Proteome of Enterococcus faecium strain LHICA 28.4 grown on brain heart infusion agar [1-413 of 827]

Enterococcus faecium LHICA 28.4 is a bacteriocin-producing lactic acid bacterium isolated from vacuum-packaged beef and considered a possible probiotic. Cells were grown overnight on brain heart infusion agar at 37 °C, and whole-cell proteins were extracted with phenol, digested with trypsin on a filter and identified against the strain's own predicted proteome. Because the digestion used a 10 kDa cut-off filter, very small proteins such as many bacteriocins may be lost.

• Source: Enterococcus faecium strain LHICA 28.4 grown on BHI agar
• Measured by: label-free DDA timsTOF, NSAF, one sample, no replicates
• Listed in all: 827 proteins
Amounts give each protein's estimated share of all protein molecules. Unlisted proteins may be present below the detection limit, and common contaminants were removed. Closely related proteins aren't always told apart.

gene or accession	description	share (ppm)
WP_002290607.1	chaperonin GroE	34000
WP_002295944.1		32000
WP_002292818.1	type I glyceral	24000
WP_002292812.1	phosphopyruvate	18000
WP_002290442.1	elongation fact	18000
WP_002299276.1	Hsp20/alpha cry	16000
WP_073461064.1	ATP-dependent Clp protease AT	14000
WP_002295355.1	pyruvate kinase	13000
WP_002286868.1	FAD-dependent o	12000
WP_002308888.1	arginine deimin	12000
WP_002289463.1	elongation fact	11000
WP_002289688.1	alpha-ketoacid	11000
WP_002289574.1	UTP--glucose-1-	11000
WP_002318508.1	co-chaperone GroES	10000
WP_002319589.1	phosphoglycerat	9200
WP_002287399.1	L-lactate dehyd	9000
WP_002288437.1	ornithine carba	8700
WP_002299254.1	50S ribosomal p	8600
WP_002293649.1	universal stres	8300
WP_002289734.1	type I glyceral	8000
WP_002317146.1	type 1 glycerol	7800
WP_002290434.1	2,3-diphosphogl	7600
WP_002294057.1	fructose-bispho	7400
WP_002294095.1	uracil phosphor	7200
WP_002298541.1	superoxide dism	7100
WP_002339427.1	aldo/keto reductase	6600
WP_002292815.1	triose-phosphat	6500
WP_002313642.1	carbamate kinas	6300
WP_002339704.1	GyrI-like domai	6000
WP_002287147.1	hypothetical pr	5900
WP_002294968.1	YtxH domain-con	5800
WP_002290187.1	hypothetical pr	5600
WP_002286629.1	cell division p	5100
WP_002291634.1	50S ribosomal p	5100
WP_002289686.1	dihydrolipoyl d	5100
WP_002289006.1	F0F1 ATP syntha	4900
WP_002289771.1	ribosome-associ	4700
WP_002318665.1	alpha/beta hydrolase	4700
WP_002288856.1	NAD(P)H-binding	4600
WP_002296093.1	cysteine syntha	4600
WP_002292134.1	molecular chape	4600
WP_002289692.1	pyruvate dehydr	4600
WP_002291118.1	phosphopentomut	4500
WP_002292860.1	cold-shock prot	4400
WP_002292291.1	organic hydrope	4400
WP_002287602.1	phosphocarrier	4400
WP_002294399.1	M20 family meta	4300
WP_002326427.1	oleate hydratase	4300
WP_002294668.1	glycerol kinase	4100
WP_002296679.1		4100
WP_002309841.1	elongation fact	4100
WP_002290551.1	tagatose-bispho	4000
WP_258430384.1	translation elongation factor	3900
WP_002288762.1	cold-shock prot	3900
WP_002324360.1	dihydroxyaceton	3900
WP_002322980.1	hypothetical pr	3900
WP_029485606.1	dihydrolipoyllysine-residue a	3800
WP_002287818.1	DsbA family pro	3700
WP_258430405.1	glucose-6-phosphate isomerase	3600
WP_002299903.1	alcohol dehydro	3600
WP_002297290.1	DNA starvation/	3600
WP_002376906.1	NADH oxidase	3500
WP_002296930.1	SDR family oxid	3500
WP_258430471.1	organic hydroperoxide resista	3500
WP_002286622.1	DivIVA domain-c	3400
WP_002288671.1	50S ribosomal p	3300
WP_002294067.1	cold-shock prot	3300
WP_258430288.1	Xaa-Pro peptidase family prot	3200
WP_258430517.1	glucose-1-dehydrogenase	3200
WP_002293880.1	30S ribosomal p	3100
WP_002286171.1	acetate kinase	3100
WP_180812902.1	aldo/keto reductase	2900
WP_002294252.1	peptide-methion	2900
WP_002304759.1	6-phosphofructo	2900
WP_002294406.1	30S ribosomal p	2800
WP_002339657.1	phosphoenolpyruvate--protein	2800
WP_002287466.1	SDR family oxid	2800
WP_002293303.1	cold-shock prot	2700
WP_002337707.1	transketolase	2700
WP_002319542.1	dihydroxyacetone kinase subun	2700
WP_002339504.1	universal stress protein	2700
WP_131774333.1	mannose/fructose/sorbose PTS	2600
WP_002287607.1	YkuJ family pro	2600
WP_002304157.1	dihydroxyaceton	2600
WP_002297835.1	universal stres	2600
WP_002296525.1	nucleotide exch	2500
WP_002288681.1	30S ribosomal p	2500
WP_002290330.1	type B 50S ribo	2400
WP_002295350.1	NADP-dependent	2400
WP_131774250.1	aldo/keto reductase	2400
WP_002291638.1	50S ribosomal p	2400
WP_002288477.1		2400
WP_002291107.1	deoxyribose-pho	2400
WP_002286665.1	Xaa-Pro peptida	2400
WP_114635064.1	galactose mutarotase	2400
WP_258430780.1	Hsp20 family protein, partial	2300
WP_002292069.1	trigger factor	2300
WP_002327205.1	C1 family peptidase	2300
WP_002296675.1	SDR family oxid	2300
WP_002288715.1	DNA-directed RN	2300
WP_002303160.1	citrate (pro-3S	2200
WP_048946711.1	phospho-sugar m	2200
WP_002289516.1	beta-galactosid	2200
WP_002339665.1	beta-ketoacyl-ACP synthase II	2200
WP_002291445.1	phosphate acety	2100
WP_002289384.1	DUF664 domain-c	2100
WP_002338769.1	ATP-dependent chaperone ClpB	2100
WP_002287262.1	mannose-6-phosp	2100
WP_002288675.1	30S ribosomal p	2100
WP_002339108.1	peptidase M13	2100
WP_258430298.1	F0F1 ATP synthase subunit alp	2100
WP_002318648.1	lactonase family protein	2100
WP_002339599.1	SPFH domain-containing protei	2000
WP_002376240.1	peptidyl-prolyl cis-trans iso	2000
WP_002319529.1	type 1 glutamin	2000
WP_002307174.1	ammonia-depende	2000
WP_002318627.1	iron-sulfur clu	1900
WP_002289450.1	50S ribosomal p	1900
WP_025479629.1	ATP-dependent Clp protease AT	1900
WP_002319336.1	BMP family ABC	1900
WP_002298106.1	CoA-binding pro	1900
WP_002295409.1	transcription e	1900
WP_002293095.1	glutamate--tRNA	1800
WP_002288690.1	adenylate kinas	1800
WP_002287614.1	acyl carrier pr	1700
WP_002331193.1	trypsin-like peptidase domain	1700
WP_002289118.1	MBL fold metall	1700
WP_002290178.1	HU family DNA-b	1600
WP_002289551.1	acylphosphatase	1600
WP_002288735.1	translational G	1600
WP_258430220.1	phenylalanine--tRNA ligase be	1600
WP_010724442.1	FAD-containing oxidoreductase	1600
WP_002319184.1	HIT family protein	1600
WP_002286606.1	PTS sugar trans	1600
WP_002335772.1	arginine--tRNA	1600
WP_002289439.1	S-ribosylhomocy	1600
WP_002287910.1	iron-sulfur clu	1500
WP_002286662.1	transcription a	1500
WP_002318484.1	toxic anion resistance protei	1500
WP_002288163.1	organic hydrope	1500
WP_195193412.1	dTDP-4-dehydrorhamnose 3,5-ep	1500
WP_131774551.1	PTS sugar trans	1500
WP_002292575.1	putative heavy	1500
WP_229206298.1	recombinase RecA	1500
WP_258430428.1	universal stress protein	1500
WP_002291653.1	catabolite cont	1500
WP_258430290.1	daptomycin-sensing surface pr	1500
WP_002289091.1	DUF3013 family	1500
WP_002339606.1	lipoate--protein ligase	1400
WP_002331735.1	Cof-type HAD-IIB family hydro	1400
WP_038809364.1	DIP1984 family	1400
WP_258430253.1	glutamine-hydrolyzing GMP syn	1400
WP_002339399.1	manganese-dependent inorganic	1400
WP_002290844.1	acetyl-CoA carb	1400
WP_002290223.1	GTP-sensing ple	1400
WP_002289518.1	glycoside hydro	1400
WP_002289731.1	methionine aden	1400
WP_002318335.1	SOS response-associated pepti	1400
WP_002297526.1		1400
WP_002287679.1	Fe-S cluster as	1300
WP_002338917.1	acetolactate sy	1300
WP_002326937.1	hypothetical protein	1300
WP_002318786.1	redox-regulated	1300
WP_002295835.1	cell division r	1300
WP_258430416.1	betaine/proline/choline famil	1300
WP_002319136.1	hypothetical pr	1300
WP_002339381.1	Gfo/Idh/MocA family oxidoredu	1300
WP_002290803.1	thioredoxin	1300
WP_002286631.1	cell division p	1300
WP_114634656.1	pyruvate oxidas	1300
WP_002331191.1	glutamyl aminopeptidase	1300
WP_131774338.1	Gfo/Idh/MocA family oxidoredu	1300
WP_002294580.1	transcription t	1300
WP_002339595.1	type I glutamate--ammonia lig	1300
WP_002298119.1	VOC family prot	1300
WP_114634993.1	polyribonucleot	1200
WP_002293875.1	ribosome recycl	1200
WP_002315336.1	dTDP-4-dehydror	1200
WP_002339718.1	hypoxanthine phosphoribosyltr	1200
WP_002339666.1	acetyl-CoA carboxylase biotin	1200
WP_002287163.1	phosphatidylgly	1200
WP_002287900.1	signal recognit	1200
WP_002338798.1	glutamine--fructose-6-phospha	1200
WP_154440641.1	phage major capsid protein	1200
WP_002290554.1	galactose-6-pho	1200
WP_002291700.1	rRNA maturation	1200
WP_139903267.1	class 1b ribonucleoside-dipho	1200
WP_002295795.1	enoyl-ACP reduc	1200
WP_002338852.1	cupin domain-co	1200
WP_002292842.1	V-type ATP synt	1200
WP_002319339.1	purine-nucleosi	1200
WP_002289490.1	phosphate signa	1200
WP_002297122.1	flotillin famil	1200
WP_002289282.1	30S ribosomal p	1100
WP_002339659.1	NAD(P)-dependent oxidoreducta	1100
WP_258430767.1	DUF711 family protein, partia	1100
WP_002293180.1	bacteriocin imm	1100
WP_002294142.1	30S ribosome-bi	1100
WP_002287356.1	hypothetical pr	1100
WP_002288670.1	50S ribosomal p	1100
WP_002338819.1	phosphoketolase	1100
WP_002339586.1	iron-sulfur cluster biosynthe	1100
WP_202765112.1	NADP-dependent oxidoreductase	1100
WP_002306159.1	alpha-hydroxy-a	1100
WP_002288886.1	HD domain-conta	1100
WP_258430612.1	SDR family oxidoreductase	1100
WP_002345715.1	molecular chape	1100
WP_002289148.1	phosphoglycerat	1000
WP_002324015.1	UDP-N-acetylmuramate--L-alani	1000
WP_002339430.1	hydroxymethylglutaryl-CoA syn	1000
WP_002289120.1	histidine phosp	1000
WP_104856508.1	ATP-dependent zinc metallopro	1000
WP_002292929.1	universal stres	1000
WP_002291105.1	pyrimidine-nucl	1000
WP_002327288.1	oligoendopeptidase F	1000
WP_002295268.1	response regula	1000
WP_002295237.1		1000
WP_002287641.1	YebC/PmpR famil	1000
WP_002326220.1	hypothetical pr	1000
WP_002286405.1	tyrosine--tRNA	1000
WP_002339260.1	hypothetical protein	1000
WP_002289005.1	F0F1 ATP syntha	1000
WP_002294113.1	PTS glucitol/so	1000
WP_002296072.1	pyridoxal phosp	1000
WP_002338299.1	N-acetylmannosamine-6-phospha	1000
WP_002339388.1	N-acetylglucosamine-6-phospha	990
WP_002289105.1	aspartate--tRNA	990
WP_258430473.1	cysteine hydrolase	980
WP_002296067.1	ABC transporter	980
WP_002288677.1	50S ribosomal p	970
WP_002288368.1	single-stranded	970
WP_002292113.1	amino acid ABC	960
WP_002338793.1	23S rRNA (uracil(1939)-C(5))-	950
WP_131774657.1	oligopeptide ABC transporter	940
WP_002339001.1	V-type ATP synthase subunit A	940
WP_002288850.1	response regula	940
WP_002290264.1	NAD(P)H-depende	940
WP_002339028.1	redox-sensing transcriptional	940
WP_002291113.1	ABC transporter	940
WP_002339663.1	ACP S-malonyltransferase	930
WP_002288500.1	transcription t	930
WP_002297964.1	aminopeptidase	920
WP_002287681.1	Fe-S cluster as	920
WP_002289009.1	F0F1 ATP syntha	920
WP_002317883.1	F0F1 ATP syntha	920
WP_002288327.1	transcriptional	920
WP_002287272.1	FMN-dependent N	920
WP_002289467.1	universal stres	920
WP_002298200.1	bifunctional UD	910
WP_002290446.1	50S ribosomal p	910
WP_002288484.1	1-phosphofructo	910
WP_002291695.1	GatB/YqeY domai	900
WP_002288669.1	50S ribosomal p	900
WP_258430543.1	thioredoxin-disulfide reducta	890
WP_002334670.1	glycerol-3-phos	890
WP_002294587.1	50S ribosomal p	890
WP_002295264.1	IMP dehydrogena	890
WP_114634986.1	low molecular w	890
WP_002339367.1	aldo/keto reductase	880
WP_114634902.1	Cof-type HAD-IIB family hydro	880
WP_002338862.1	NADP-specific g	880
WP_002295091.1	ABC transporter	870
WP_002294157.1	dipeptidase Pep	870
WP_002292340.1	cyclic-di-AMP r	870
WP_002301169.1	DAK2 domain-con	860
WP_002287824.1	phosphoglucosam	860
WP_002303161.1	citrate lyase s	850
WP_002295807.1	hypothetical pr	850
WP_258430595.1	zinc-binding alcohol dehydrog	840
WP_002295964.1	DNA-directed RN	840
WP_002339395.1	NAD(P)/FAD-dependent oxidored	840
WP_002338836.1	UDP-glucose 4-epimerase GalE	840
WP_002294533.1	type I methiony	840
WP_002287121.1	NAD(P)H-depende	840
WP_258430676.1	transcriptional regulator Spx	830
WP_195193610.1	glycerol-3-phosphate cytidyly	830
WP_002289103.1	histidine--tRNA	820
WP_002316532.1	DegV family pro	820
WP_002294099.1	serine hydroxym	820
WP_002295783.1	phenylalanine--	820
WP_002328221.1	M3 family oligo	810
WP_002319320.1	cystathionine gamma-synthase	810
WP_002319340.1	purine-nucleosi	800
WP_002292782.1	GntR family tra	800
WP_002295975.1	50S ribosomal p	800
WP_002288178.1	alkyl hydropero	800
WP_002327620.1	glutamate-5-sem	800
WP_073463501.1	S8 family serine peptidase	800
WP_002299952.1	GNAT family N-a	800
WP_002293129.1	30S ribosomal p	800
WP_002287792.1	class 1b ribonu	780
WP_086311060.1	dTDP-glucose 4,	780
WP_002286664.1		780
WP_002328304.1	NADH-dependent	780
WP_002323776.1	2-dehydropantoate 2-reductase	780
WP_002287358.1	guanylate kinas	770
WP_114634981.1	amino acid ABC	770
WP_002306800.1		760
WP_002324814.1	carboxypeptidase M32	760
WP_258430576.1	nitroreductase family protein	760
WP_002287391.1	YebC/PmpR famil	750
WP_002288361.1	DNA polymerase	750
WP_002376233.1	diacylglycerol kinase family	750
WP_002291771.1	asparagine--tRN	750
WP_002287795.1	glutaredoxin-li	740
WP_002307286.1	serine--tRNA li	740
WP_002295813.1	adenine phospho	740
WP_002308870.1	ROK family gluc	740
WP_002286858.1	galactokinase [	740
WP_002293403.1		730
WP_002287130.1	ribonuclease J	730
WP_002286618.1	glucose-6-phosp	730
WP_258430608.1	UDP-galactopyranose mutase	730
WP_002289243.1	glycoside hydro	720
WP_131774399.1	phenylalanine--tRNA ligase su	720
WP_002339259.1	hypothetical protein	720
WP_002314809.1	proline--tRNA l	720
WP_002287135.1	bifunctional ol	710
WP_002295115.1	VOC family prot	700
WP_002327623.1	insulinase fami	700
WP_016177562.1	NADP-dependent	700
WP_002319546.1	tyrosine decarboxylase	690
WP_002287167.1	peptidylprolyl	690
WP_002288030.1	metallophosphoe	690
WP_002287889.1	ABC transporter	680
WP_002289325.1	methionine--tRN	680
WP_002294425.1	ATP-dependent C	680
WP_002339671.1	threonine--tRNA ligase	670
WP_002290555.1	galactose-6-pho	670
WP_002338840.1	rhodanese-like	660
WP_002339107.1	aminotransferase	660
WP_002327293.1	cytochrome P450	660
WP_258430242.1	glucose-1-phosphate thymidyly	660
WP_002286741.1	ribose-phosphat	660
WP_002288419.1	HslU--HslV pept	650
WP_002287686.1	Fe-S cluster as	650
WP_002296161.1	glycine--tRNA l	650
WP_002318350.1	galactose mutarotase	640
WP_005880900.1	glycerate kinas	640
WP_002297374.1	GNAT family N-a	640
WP_258430582.1	single-stranded DNA-binding p	640
WP_002288664.1	50S ribosomal p	630
WP_002287347.1	ribose-phosphat	630
WP_002297459.1	alkaline shock	630
WP_002287081.1	pyroglutamyl-pe	630
WP_002298122.1	DegV family pro	620
WP_002287122.1	UTP--glucose-1-	620
WP_002295119.1	sugar-phosphata	610
WP_002306871.1	xanthine phosphoribosyltransf	610
WP_002294001.1	TatD family hyd	610
WP_002376923.1	branched-chain amino acid ami	610
WP_002296055.1	lysine--tRNA li	600
WP_002288679.1	50S ribosomal p	600
WP_002295412.1	NAD-dependent e	600
WP_002296994.1	aldose 1-epimer	600
WP_195193630.1	dihydrofolate reductase famil	590
WP_002294167.1	gluconate 5-deh	590
WP_002303793.1	lipopolysacchar	590
WP_258430279.1	DUF177 domain-containing prot	580
WP_002290402.1	Cof-type HAD-II	580
WP_258430466.1	alanine--tRNA ligase	580
WP_002287336.1	ribonuclease Y	580
WP_002338766.1	nucleoside 2-deoxyribosyltran	580
WP_002290449.1	50S ribosomal p	570
WP_002289272.1	hypothetical pr	570
WP_002309120.1	hypothetical pr	570
WP_002287621.1	3-hydroxyacyl-A	570
WP_002292188.1	30S ribosomal p	560
WP_114634994.1	ParA family pro	560
WP_002319183.1	YtxH domain-containing protei	550
WP_002294369.1	bifunctional hy	550
WP_258430743.1	PFL family protein, partial [	550
WP_002309895.1	adenylosuccinat	550
WP_002290819.1	GNAT family N-a	550
WP_002288096.1	M42 family meta	550
WP_195193681.1	penicillin-binding transpepti	550
WP_258430329.1	PhzF family phenazine biosynt	540
WP_002287505.1	30S ribosomal p	540
WP_002288722.1	energy-coupling	540
WP_002286073.1	DUF6530 family	540
WP_002290847.1	acetyl-CoA carb	540
WP_258430609.1	UTP--glucose-1-phosphate urid	540
WP_002289575.1	DUF948 domain-c	540
WP_002319557.1	alpha,alpha-phosphotrehalase	540
WP_131774360.1	cation-translocating P-type A	530
WP_002338866.1	response regula	530
WP_077940756.1	ribosome silenc	530
WP_002287172.1	hypothetical pr	520
WP_002289093.1	50S ribosomal p	520
WP_002296982.1	ribosome biogen	520
WP_002287345.1	pur operon repr	520
WP_002294261.1	Cof-type HAD-II	520
WP_002338790.1	alpha-galactosidase	520
WP_002339664.1	3-oxoacyl-[acyl-carrier-prote	510
WP_002299607.1	MBL fold metall	510
WP_010724011.1	pyruvate carboxylase	510
WP_047927847.1	hypothetical pr	510
WP_002324076.1	cyclopropane-fatty-acyl-phosp	510
WP_002338773.1	tRNA (adenine(22)-N(1))-methy	510
WP_002289434.1	elongation fact	510
WP_002288716.1	50S ribosomal p	500
WP_002327544.1	PTS system treh	500
WP_002289721.1	phosphate acylt	500
WP_002339767.1	TIGR01457 family HAD-type hyd	500
WP_258430317.1	alkyl hydroperoxide reductase	490
WP_002297703.1	hypothetical pr	490
WP_258430274.1	VOC family protein	490
WP_131774691.1	YlbF family regulator	490
WP_002289452.1	50S ribosomal p	490
WP_258430353.1	ATP-binding cassette domain-c	480
WP_002294560.1	copper homeosta	480
WP_002287376.1	Stp1/IreP famil	480
WP_002289402.1	ATP-dependent C	480

Glycolytic enzymes (glyceraldehyde-3-phosphate dehydrogenase, enolase, pyruvate kinase, triose-phosphate isomerase, L-lactate dehydrogenase) rank near the top alongside the GroEL/GroES chaperonin and elongation factors, as expected for a fermentative lactic acid bacterium. All three enzymes of the arginine deiminase pathway (arginine deiminase, ornithine carbamoyltransferase and carbamate kinase) are also prominent, a route enterococci use to generate ATP and ammonia from arginine.